Title: Plasmodium falciparum PF3D7_0910800 (Cytosolic Fe-S cluster assembly factor NBP35, putative)

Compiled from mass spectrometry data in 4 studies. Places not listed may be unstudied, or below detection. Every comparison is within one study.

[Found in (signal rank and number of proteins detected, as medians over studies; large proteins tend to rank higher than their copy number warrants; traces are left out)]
gametocytes: #1300 of 4300 (1 study)
cultured cells: #1300 of 3800 (2 studies, 1000 to 1600)
asexual blood stage (Plasmodium falciparum with Homo sapiens): #1900 of 5900 (1 study)
cultured cells (Plasmodium falciparum with Homo sapiens): #1800 of 2600 (1 study)